Oryza sativa ACLA-3 – ATP-citrate synthase alpha chain protein 3

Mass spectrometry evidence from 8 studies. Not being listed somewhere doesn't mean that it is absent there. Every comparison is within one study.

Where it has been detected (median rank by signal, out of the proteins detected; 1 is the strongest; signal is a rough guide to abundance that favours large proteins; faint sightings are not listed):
- shoot (Oryza sativa with Rhizoctonia solani) [no. 320 of 4300 (1 study)]
- shoot [no. 320 of 4300 (1 study)]
- seedling [no. 430 of 4200 (1 study)]
- leaf [no. 560 of 6800 (6 studies, 290 to 2300)]
- seed [no. 1600 of 6000 (1 study)]
- leaf (Oryza sativa with Magnaporthe oryzae) [no. 1200 of 2300 (1 study)]

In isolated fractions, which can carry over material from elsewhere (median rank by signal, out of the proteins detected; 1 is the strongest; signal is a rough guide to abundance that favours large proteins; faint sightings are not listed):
- shoot, extracellular vesicles [no. 460 of 3900 (1 study)]
- shoot, extracellular vesicles (Oryza sativa with Rhizoctonia solani) [no. 480 of 3300 (1 study)]

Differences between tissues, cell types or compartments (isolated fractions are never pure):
- seed vs leaf — Oryza sativa — 3.3× lower (n=3)